Title: TRMT6 – tRNA (adenine(58)-N(1))-methyltransferase non-catalytic subunit TRM6 in Chlorocebus sabaeus

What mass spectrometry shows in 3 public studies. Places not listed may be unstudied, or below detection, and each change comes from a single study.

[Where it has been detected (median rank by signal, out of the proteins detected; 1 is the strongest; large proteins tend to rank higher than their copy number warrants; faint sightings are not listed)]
- Vero E6 cells (Chlorocebus sabaeus with Severe acute respiratory syndrome coronavirus 2)	rank 2000 of 5200 (2 studies, 1100 to 3000)
- Vero E6 cells	rank 2200 of 5100 (2 studies, 1200 to 3200)
- COS-7 cells	rank 3800 of 7900 (1 study)